Homo sapiens DnaJ homolog subfamily B member 7 (DNAJB7)

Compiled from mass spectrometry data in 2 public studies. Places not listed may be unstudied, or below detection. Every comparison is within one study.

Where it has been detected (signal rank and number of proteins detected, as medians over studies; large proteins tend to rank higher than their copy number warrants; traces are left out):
gingival fibroblasts (Homo sapiens with Human alphaherpesvirus 1)  no. 1100 of 5200 (1 study)
hCMEC/D3 cells  no. 2000 of 3200 (1 study)

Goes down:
HSV-1 infection 36 h vs 0 h — human gingival fibroblasts cultured in vitro — 2.8x (n=3)
HSV-1 infection 72 h vs 0 h — human gingival fibroblasts cultured in vitro — 1.9x (n=3)